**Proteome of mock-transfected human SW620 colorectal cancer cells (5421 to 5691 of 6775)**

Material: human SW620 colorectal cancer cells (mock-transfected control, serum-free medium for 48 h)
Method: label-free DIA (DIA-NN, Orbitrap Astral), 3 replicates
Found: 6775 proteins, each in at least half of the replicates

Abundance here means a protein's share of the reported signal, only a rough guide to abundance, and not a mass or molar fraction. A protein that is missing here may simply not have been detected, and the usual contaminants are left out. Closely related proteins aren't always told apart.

Rank	Gene	Name	Abundance (ppm)	Seen in
5421	ELF1	ETS-related transcription factor Elf-1	9.5	3/3
5422	SNX8	Sorting nexin-8	9.5	3/3
5423	SECISBP2	Selenocysteine insertion sequence-binding protein 2	9.5	3/3
5424	MKLN1	Muskelin	9.5	3/3
5425	DNAJB2	DnaJ homolog subfamily B member 2	9.5	3/3
5426	CEP55	Centrosomal protein of 55 kDa	9.5	3/3
5427	ARID4A	AT-rich interactive domain-containing protein 4A	9.5	3/3
5428	CAV2	Caveolin-2	9.5	3/3
5429	AP4S1	AP-4 complex subunit sigma-1	9.5	3/3
5430	TJAP1	Tight junction-associated protein 1	9.5	3/3
5431	RAB12	Ras-related protein Rab-12	9.5	3/3
5432	RUNDC1	RUN domain-containing protein 1	9.5	3/3
5433	SLC25A44	Solute carrier family 25 member 44	9.5	2/3
5434	GINS4	DNA replication complex GINS protein SLD5	9.5	3/3
5435	NAT1	Arylamine N-acetyltransferase 1	9.5	2/3
5436	WDR45	WD repeat domain phosphoinositide-interacting protein 4	9.5	3/3
5437	MIF4GD	MIF4G domain-containing protein	9.5	3/3
5438	LAMC1	Laminin subunit gamma-1	9.5	3/3
5439	MED19	Mediator of RNA polymerase II transcription subunit 19	9.5	3/3
5440	IP6K1	Inositol hexakisphosphate kinase 1	9.4	3/3
5441	DPP8	Dipeptidyl peptidase 8	9.4	3/3
5442	FBXW9	F-box/WD repeat-containing protein 9	9.4	3/3
5443	PIGO	GPI ethanolamine phosphate transferase 3, catalytic subunit	9.4	3/3
5444	RNPC3	RNA-binding region-containing protein 3	9.4	3/3
5445	DGCR8	Microprocessor complex subunit DGCR8	9.4	3/3
5446	UPF3A	Regulator of nonsense transcripts 3A	9.4	3/3
5447	TAOK2	Serine/threonine-protein kinase TAO2	9.4	3/3
5448	SORT1	Sortilin	9.4	3/3
5449	CYHR1	Cysteine and histidine-rich protein 1	9.4	3/3
5450	RETREG3	Reticulophagy regulator 3	9.4	3/3
5451	GEMIN8	Gem-associated protein 8	9.4	3/3
5452	MCM8	DNA helicase MCM8	9.4	3/3
5453	SYNJ1	Synaptojanin-1	9.4	3/3
5454	MEAK7	MTOR-associated protein MEAK7	9.4	3/3
5455	DAB2	Disabled homolog 2	9.4	3/3
5456	MON1A	Vacuolar fusion protein MON1 homolog A	9.3	3/3
5457	ANGEL2	Protein angel homolog 2	9.3	3/3
5458	PIAS2	E3 SUMO-protein ligase PIAS2	9.3	3/3
5459	VHL	von Hippel-Lindau disease tumor suppressor	9.3	3/3
5460	NDUFA3	NADH dehydrogenase [ubiquinone] 1 alpha subcomplex subunit 3	9.3	3/3
5461	RING1	E3 ubiquitin-protein ligase RING1	9.3	3/3
5462	EIF4E2	Eukaryotic translation initiation factor 4E type 2	9.3	3/3
5463	ATP11B	Phospholipid-transporting ATPase IF	9.3	3/3
5464	LRP5	Low-density lipoprotein receptor-related protein 5	9.3	3/3
5465	STAT2	Signal transducer and activator of transcription 2	9.3	3/3
5466	FBXW11	F-box/WD repeat-containing protein 11	9.3	3/3
5467	STAP2	Signal-transducing adaptor protein 2	9.3	3/3
5468	RNASET2	Ribonuclease T2	9.3	3/3
5469	PECR	Peroxisomal trans-2-enoyl-CoA reductase	9.2	3/3
5470	CHN1	N-chimaerin	9.2	3/3
5471	AMMECR1	Nuclear protein AMMECR1	9.2	3/3
5472	RAPGEF2	Rap guanine nucleotide exchange factor 2	9.2	3/3
5473	IFNGR1	Interferon gamma receptor 1	9.2	3/3
5474	ESPL1	Separin	9.2	3/3
5475	CETN2	Centrin-2	9.2	3/3
5476	CDK5RAP2	CDK5 regulatory subunit-associated protein 2	9.2	3/3
5477	CALB2	Calretinin	9.2	3/3
5478	TMEM97	Sigma intracellular receptor 2	9.2	3/3
5479	ZNF24	Zinc finger protein 24	9.2	3/3
5480	GFOD2	Glucose-fructose oxidoreductase domain-containing protein 2	9.2	3/3
5481	SUMF1	Formylglycine-generating enzyme	9.2	3/3
5482	FAM120C	Constitutive coactivator of PPAR-gamma-like protein 2	9.2	3/3
5483	ARHGAP45	Rho GTPase-activating protein 45	9.2	3/3
5484	TVP23B	Golgi apparatus membrane protein TVP23 homolog B	9.2	3/3
5485	ARRB2	Beta-arrestin-2	9.2	3/3
5486	PTGR3	Prostaglandin reductase 3	9.2	3/3
5487	MTMR14	Phosphatidylinositol-3,5-bisphosphate 3-phosphatase MTMR14	9.2	3/3
5488	IDUA	Alpha-L-iduronidase	9.2	3/3
5489	ZC2HC1A	Zinc finger C2HC domain-containing protein 1A	9.1	3/3
5490	MAP4K3	Mitogen-activated protein kinase kinase kinase kinase 3	9.1	3/3
5491	LRRC8E	Volume-regulated anion channel subunit LRRC8E	9.1	3/3
5492	TPRN	Taperin	9.1	3/3
5493	ALDH1L2	Mitochondrial 10-formyltetrahydrofolate dehydrogenase	9.1	3/3
5494	NGRN	Neugrin	9.1	3/3
5495	RBKS	Ribokinase	9.1	3/3
5496	EPB41L4B	Band 4.1-like protein 4B	9.1	3/3
5497	PPM1F	Protein phosphatase 1F	9.1	3/3
5498	SNX29	Sorting nexin-29	9.1	3/3
5499	TOP1MT	DNA topoisomerase I, mitochondrial	9.1	2/3
5500	KIAA0319L	Dyslexia-associated protein KIAA0319-like protein	9.1	3/3
5501	RESF1	Retroelement silencing factor 1	9.1	2/3
5502	MMS22L	Protein MMS22-like	9.1	3/3
5503	KIF18A	Kinesin-like protein KIF18A	9.1	3/3
5504	MEX3A	RNA-binding protein MEX3A	9	3/3
5505	VPS39	Vam6/Vps39-like protein	9	3/3
5506	VPS37A	Vacuolar protein sorting-associated protein 37A	9	3/3
5507	OPHN1	Oligophrenin-1	9	3/3
5508	TRAPPC5	Trafficking protein particle complex subunit 5	9	3/3
5509	WBP4	WW domain-binding protein 4	9	3/3
5510	MTRF1	Peptide chain release factor 1, mitochondrial	9	3/3
5511	ZHX2	Zinc fingers and homeoboxes protein 2	9	3/3
5512	SETDB1	Histone-lysine N-methyltransferase SETDB1	9	3/3
5513	MARVELD2	MARVEL domain-containing protein 2	9	3/3
5514	TRIM27	Zinc finger protein RFP	9	3/3
5515	HSPA12A	Heat shock 70 kDa protein 12A	9	3/3
5516	MIDEAS	Mitotic deacetylase-associated SANT domain protein	9	3/3
5517	BLTP3A	Bridge-like lipid transfer protein family member 3A	9	3/3
5518	CDC6	Cell division control protein 6 homolog	9	3/3
5519	PDCD7	Programmed cell death protein 7	9	3/3
5520	ATP8B1	Phospholipid-transporting ATPase IC	9	2/3
5521	MINK1	Misshapen-like kinase 1	9	3/3
5522	SLU7	Pre-mRNA-splicing factor SLU7	8.9	3/3
5523	NCAM1	Neural cell adhesion molecule 1	8.9	2/3
5524	LRCH4	Leucine-rich repeat and calponin homology domain-containing protein 4	8.9	3/3
5525	MIS18BP1	Mis18-binding protein 1	8.9	3/3
5526	CUL7	Cullin-7	8.9	2/3
5527	PPP3CB	Serine/threonine-protein phosphatase 2B catalytic subunit beta isoform	8.9	3/3
5528	PPP3R1	Calcineurin subunit B type 1	8.9	3/3
5529	AFG2B	ATPase family gene 2 protein homolog B	8.9	3/3
5530	PARP2	Poly [ADP-ribose] polymerase 2	8.9	3/3
5531	ERICH1	Glutamate-rich protein 1	8.8	3/3
5532	PRKCZ	Protein kinase C zeta type	8.8	3/3
5533	TROAP	Tastin	8.8	3/3
5534	PRKD2	Serine/threonine-protein kinase D2	8.8	3/3
5535	TUFT1	Tuftelin	8.8	3/3
5536	IDNK	Probable gluconokinase	8.8	2/3
5537	TCEA2	Transcription elongation factor A protein 2	8.8	3/3
5538	TMEM167B	Protein kish-B	8.8	3/3
5539	ARMH3	Armadillo-like helical domain-containing protein 3	8.8	3/3
5540	MECP2	Methyl-CpG-binding protein 2	8.8	3/3
5541	PRXL2B	Prostamide/prostaglandin F synthase	8.8	3/3
5542	ABI2	Abl interactor 2	8.8	3/3
5543	PAPOLG	Poly(A) polymerase gamma	8.8	3/3
5544	CHPF	Chondroitin sulfate synthase 2	8.7	3/3
5545	EPHB3	Ephrin type-B receptor 3	8.7	3/3
5546	PEX6	Peroxisomal ATPase PEX6	8.7	3/3
5547	ATG9A	Autophagy-related protein 9A	8.7	3/3
5548	MAPRE3	Microtubule-associated protein RP/EB family member 3	8.7	3/3
5549	GBA2	Non-lysosomal glucosylceramidase	8.7	3/3
5550	ARFGEF2	Brefeldin A-inhibited guanine nucleotide-exchange protein 2	8.7	3/3
5551	GPATCH2	G patch domain-containing protein 2	8.7	3/3
5552	ZSWIM8	Zinc finger SWIM domain-containing protein 8	8.7	3/3
5553	RFK	Riboflavin kinase	8.7	2/3
5554	ERBB3	Receptor tyrosine-protein kinase erbB-3	8.7	3/3
5555	SERPINI1	Neuroserpin	8.7	3/3
5556	L3MBTL3	Lethal(3)malignant brain tumor-like protein 3	8.7	3/3
5557	GTF2IRD1	General transcription factor II-I repeat domain-containing protein 1	8.7	3/3
5558	TAPBPL	Tapasin-related protein	8.7	3/3
5559	TEAD1	Transcriptional enhancer factor TEF-1	8.6	3/3
5560	SOX13	Transcription factor SOX-13	8.6	3/3
5561	DYNC2I2	Cytoplasmic dynein 2 intermediate chain 2	8.6	3/3
5562	FA2H	Fatty acid 2-hydroxylase	8.6	3/3
5563	HECTD4	Probable E3 ubiquitin-protein ligase HECTD4	8.6	3/3
5564	DNAJB4	DnaJ homolog subfamily B member 4	8.6	3/3
5565	LDLR	Low-density lipoprotein receptor	8.6	3/3
5566	NSMCE4A	Non-structural maintenance of chromosomes element 4 homolog A	8.6	3/3
5567	LLGL1	Lethal(2) giant larvae protein homolog 1	8.6	3/3
5568	POLR3G	DNA-directed RNA polymerase III subunit RPC7	8.6	3/3
5569	UQCRH	Cytochrome b-c1 complex subunit 6, mitochondrial	8.6	3/3
5570	DHDDS	Dehydrodolichyl diphosphate synthase complex subunit DHDDS	8.6	3/3
5571	DOK1	Docking protein 1	8.5	3/3
5572	RSRC1	Serine/Arginine-related protein 53	8.5	3/3
5573	KDM5A	Lysine-specific demethylase 5A	8.5	3/3
5574	ITFG2	KICSTOR complex protein ITFG2	8.5	3/3
5575	IFT46	Intraflagellar transport protein 46 homolog	8.5	3/3
5576	SPINDOC	Spindlin interactor and repressor of chromatin-binding protein	8.5	3/3
5577	ARSB	Arylsulfatase B	8.5	3/3
5578	BICC1	Protein bicaudal C homolog 1	8.5	3/3
5579	MFN1	Mitofusin-1	8.5	3/3
5580	CKS2	Cyclin-dependent kinases regulatory subunit 2	8.5	3/3
5581	TESC	Calcineurin B homologous protein 3	8.5	3/3
5582	CENPC	Centromere protein C	8.5	3/3
5583	MYCBP	c-Myc-binding protein	8.4	3/3
5584	RASAL2	Ras GTPase-activating protein nGAP	8.4	3/3
5585	MND1	Meiotic nuclear division protein 1 homolog	8.4	3/3
5586	SLC39A11	Zinc transporter ZIP11	8.4	3/3
5587	LAMB3	Laminin subunit beta-3	8.4	3/3
5588	LGALS7	Galectin-7	8.4	2/3
5589	ZDHHC14	Palmitoyltransferase ZDHHC14	8.4	3/3
5590	LMBRD2	G-protein coupled receptor-associated protein LMBRD2	8.4	3/3
5591	AAMDC	Mth938 domain-containing protein	8.4	3/3
5592	ERF	ETS domain-containing transcription factor ERF	8.4	3/3
5593	CADM1	Cell adhesion molecule 1	8.4	3/3
5594	ZC3H12A	Endoribonuclease ZC3H12A	8.4	2/3
5595	FAM83G	Protein FAM83G	8.4	3/3
5596	GGCX	Vitamin K-dependent gamma-carboxylase	8.4	3/3
5597	KRIT1	Krev interaction trapped protein 1	8.4	3/3
5598	ZNF768	Zinc finger protein 768	8.4	3/3
5599	C7orf25	UPF0415 protein C7orf25	8.4	3/3
5600	TGFBR2	TGF-beta receptor type-2	8.4	3/3
5601	CHPF2	Chondroitin sulfate glucuronyltransferase	8.4	3/3
5602	PORCN	Protein-serine O-palmitoleoyltransferase porcupine	8.4	3/3
5603	AP4B1	AP-4 complex subunit beta-1	8.3	3/3
5604	GPATCH1	G patch domain-containing protein 1	8.3	3/3
5605	MCUR1	Mitochondrial calcium uniporter regulator 1	8.3	2/3
5606	IFT88	Intraflagellar transport protein 88 homolog	8.3	3/3
5607	SESN2	Sestrin-2	8.3	3/3
5608	CDR2L	Cerebellar degeneration-related protein 2-like	8.3	3/3
5609	BCAR3	Breast cancer anti-estrogen resistance protein 3	8.3	3/3
5610	ALDH3B1	Aldehyde dehydrogenase family 3 member B1	8.3	3/3
5611	STXBP6	Syntaxin-binding protein 6	8.3	2/3
5612	POFUT2	GDP-fucose protein O-fucosyltransferase 2	8.3	3/3
5613	RXYLT1	Ribitol-5-phosphate xylosyltransferase 1	8.3	3/3
5614	ANAPC2	Anaphase-promoting complex subunit 2	8.3	3/3
5615	NMI	N-myc-interactor	8.3	3/3
5616	SDC1	Syndecan-1	8.3	3/3
5617	OPLAH	5-oxoprolinase	8.2	3/3
5618	SCML2	Sex comb on midleg-like protein 2	8.2	3/3
5619	TOP3A	DNA topoisomerase 3-alpha	8.2	3/3
5620	SIL1	Nucleotide exchange factor SIL1	8.2	3/3
5621	WRAP53	Telomerase Cajal body protein 1	8.2	3/3
5622	C19orf47	Uncharacterized protein C19orf47	8.2	3/3
5623	THBS1	Thrombospondin-1	8.2	3/3
5624	SELENOH	Selenoprotein H	8.2	3/3
5625	DMTN	Dematin	8.2	3/3
5626	KLF16	Krueppel-like factor 16	8.2	3/3
5627	DNAJC6	Auxilin	8.2	3/3
5628	PPP2R2D	Serine/threonine-protein phosphatase 2A 55 kDa regulatory subunit B delta isoform	8.2	3/3
5629	CHAC2	Glutathione-specific gamma-glutamylcyclotransferase 2	8.2	3/3
5630	PRR5	Proline-rich protein 5	8.2	3/3
5631	AKTIP	AKT-interacting protein	8.2	3/3
5632	N4BP2	NEDD4-binding protein 2	8.2	3/3
5633	SMC6	Structural maintenance of chromosomes protein 6	8.2	3/3
5634	CCDC88A	Girdin	8.2	3/3
5635	TMEM263	Transmembrane protein 263	8.2	3/3
5636	TENT2	Poly(A) RNA polymerase GLD2	8.2	2/3
5637	ACSF2	Medium-chain acyl-CoA ligase ACSF2, mitochondrial	8.1	3/3
5638	MAPK12	Mitogen-activated protein kinase 12	8.1	3/3
5639	FAAH	Fatty-acid amide hydrolase 1	8.1	3/3
5640	TRPV2	Transient receptor potential cation channel subfamily V member 2	8.1	3/3
5641	SPATA13	Spermatogenesis-associated protein 13	8.1	3/3
5642	QSER1	Glutamine and serine-rich protein 1	8.1	3/3
5643	ACTR3B	Actin-related protein 3B	8.1	3/3
5644	SUPT4H1	Transcription elongation factor SPT4	8.1	3/3
5645	ZYG11B	Protein zyg-11 homolog B	8.1	3/3
5646	LACTB	Serine beta-lactamase-like protein LACTB, mitochondrial	8.1	3/3
5647	BRD1	Bromodomain-containing protein 1	8.1	3/3
5648	SLC38A10	Solute carrier family 38 member 10	8.1	3/3
5649	AFF1	AF4/FMR2 family member 1	8.1	3/3
5650	CAMKK1	Calcium/calmodulin-dependent protein kinase kinase 1	8.1	3/3
5651	TOX4	TOX high mobility group box family member 4	8.1	3/3
5652	RUSC1	AP-4 complex accessory subunit RUSC1	8.1	3/3
5653	SIPA1L1	Signal-induced proliferation-associated 1-like protein 1	8.1	2/3
5654	ARFGEF3	Brefeldin A-inhibited guanine nucleotide-exchange protein 3	8.1	3/3
5655	MICALL1	MICAL-like protein 1	8.1	3/3
5656	UPRT	Uracil phosphoribosyltransferase homolog	8.1	3/3
5657	NDRG1	Protein NDRG1	8.1	3/3
5658	TTC17	Tetratricopeptide repeat protein 17	8.1	3/3
5659	CDC37L1	Hsp90 co-chaperone Cdc37-like 1	8.1	3/3
5660	RANBP6	Ran-binding protein 6	8	3/3
5661	SAMD8	Sphingomyelin synthase-related protein 1	8	3/3
5662	EPPK1	Epiplakin	8	3/3
5663	ZDHHC6	Palmitoyltransferase ZDHHC6	8	3/3
5664	ITGA7	Integrin alpha-7	8	3/3
5665	FLCN	Folliculin	8	3/3
5666	MTMR12	Myotubularin-related protein 12	8	3/3
5667	CEP152	Centrosomal protein of 152 kDa	8	2/3
5668	GALNT18	Polypeptide N-acetylgalactosaminyltransferase 18	8	3/3
5669	SNX33	Sorting nexin-33	8	3/3
5670	ERCC6	DNA excision repair protein ERCC-6	8	3/3
5671	HABP4	Intracellular hyaluronan-binding protein 4	8	3/3
5672	SAC3D1	SAC3 domain-containing protein 1	8	3/3
5673	AJUBA	LIM domain-containing protein ajuba	8	3/3
5674	RALGAPA1	Ral GTPase-activating protein subunit alpha-1	8	3/3
5675	IFT56	Intraflagellar transport protein 56	7.9	3/3
5676	OXNAD1	Oxidoreductase NAD-binding domain-containing protein 1	7.9	3/3
5677	NF1	Neurofibromin	7.9	3/3
5678	NUBP1	Cytosolic Fe-S cluster assembly factor NUBP1	7.9	3/3
5679	RNASEH1	Ribonuclease H1	7.9	3/3
5680	GRB10	Growth factor receptor-bound protein 10	7.9	2/3
5681	CRELD1	Protein disulfide isomerase CRELD1	7.9	3/3
5682	UBASH3B	Ubiquitin-associated and SH3 domain-containing protein B	7.9	3/3
5683	ERAP2	Endoplasmic reticulum aminopeptidase 2	7.9	2/3
5684	SOX2	Transcription factor SOX-2	7.9	3/3
5685	DHRS13	Dehydrogenase/reductase SDR family member 13	7.9	3/3
5686	PAN3	PAN2-PAN3 deadenylation complex subunit PAN3	7.9	3/3
5687	MAN2A2	Alpha-mannosidase 2x	7.9	3/3
5688	MIGA2	Mitoguardin 2	7.9	3/3
5689	CES2	Cocaine esterase	7.9	3/3
5690	NKTR	NK-tumor recognition protein	7.8	3/3
5691	BCL2L13	Bcl-2-like protein 13	7.8	3/3